== Vitis vinifera VIT_18s0001g15410 (alcohol dehydrogenase) ==

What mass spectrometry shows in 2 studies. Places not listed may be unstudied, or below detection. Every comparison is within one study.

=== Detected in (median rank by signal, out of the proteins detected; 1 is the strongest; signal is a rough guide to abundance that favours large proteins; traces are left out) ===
- berry mesocarp; #410 of 1400 (1 study)
- leaf petiole (Vitis vinifera with Grapevine red blotch virus); #1200 of 4000 (1 study)
- leaf petiole; #2700 of 3900 (1 study)